## hpo-34 (ZM domain-containing protein) in Caenorhabditis elegans [K8FDY0]

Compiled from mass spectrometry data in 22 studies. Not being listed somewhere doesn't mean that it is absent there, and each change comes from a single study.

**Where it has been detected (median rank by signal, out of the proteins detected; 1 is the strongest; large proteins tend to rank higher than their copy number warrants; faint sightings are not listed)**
intestine [rank 130 of 2100 (1 study)]
whole animal [rank 750 of 4700 (4 studies, 580 to 1300)]
whole organism [rank 720 of 3800 (7 studies, 200 to 2000)]
whole body [rank 870 of 5100 (4 studies, 730 to 1200)]
L4 larva [rank 620 of 1700 (1 study)]
adult worm [rank 740 of 2100 (1 study)]
young adult [rank 1900 of 4900 (3 studies, 400 to 2200)]

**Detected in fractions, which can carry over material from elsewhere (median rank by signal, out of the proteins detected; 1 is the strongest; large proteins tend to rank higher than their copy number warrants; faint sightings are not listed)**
whole animal, insoluble fraction [rank 300 of 3900 (1 study)]
whole animal, polysomes [rank 830 of 2900 (1 study)]

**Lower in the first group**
polysome fraction of Caenorhabditis elegans; GCN1 mutant vs wild type, young: 1.8x (n=3)
insoluble protein aggregates from Caenorhabditis elegans; day 6 vs day 0, wild type: 2x (n=3)

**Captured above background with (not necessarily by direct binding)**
streptavidin pull-downs from L4-stage Caenorhabditis elegans worms grown on OP50 with biotin at 25 C; MSTR-1::TurboID pull-down vs wild-type N2 (no TurboID): quantified only in MSTR-1 TurboID (n=3)

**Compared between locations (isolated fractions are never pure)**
Caenorhabditis elegans; gonad vs intestine, single-worm tissue: 150x lower (n=6)
Caenorhabditis elegans; gonad vs intestine, tissue pooled from five worms: 320x lower (n=4)
Caenorhabditis elegans; gonad vs intestine: quantified only in intestine (n=3)